**Peroxidase (LOC100193733) in Zea mays**

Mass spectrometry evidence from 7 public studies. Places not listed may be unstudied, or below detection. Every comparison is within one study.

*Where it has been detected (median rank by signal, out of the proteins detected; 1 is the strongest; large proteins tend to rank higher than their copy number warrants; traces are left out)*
- root (Zea mays with Herbaspirillum seropedicae) | #260 of 1000 (1 study)
- root | #570 of 1600 (4 studies, 26 to 1200)

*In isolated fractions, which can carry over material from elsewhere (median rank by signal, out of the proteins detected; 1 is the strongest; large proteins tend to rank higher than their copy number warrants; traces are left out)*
- root, soluble fraction | #41 of 1100 (1 study)
- root apoplast, apoplastic fluid | #220 of 1200 (1 study)

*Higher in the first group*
- drought (40% field capacity) vs ambient moisture (80% field capacity), both with autoclaved inoculum — roots of greenhouse-grown maize plants inoculated with Andropogon virginicus soil rhizobiota — 2.1× (n=3)
- live vs autoclaved Andropogon inoculum, both under ambient moisture — roots of greenhouse-grown maize plants inoculated with Andropogon virginicus soil rhizobiota — 1.6× (n=3)

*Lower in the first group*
- Herbaspirillum seropedicae HRC54 inoculation vs uninoculated — roots of maize seedlings (var. Dekalb 7815) grown in CaCl2 solution — 2.8× (n=3)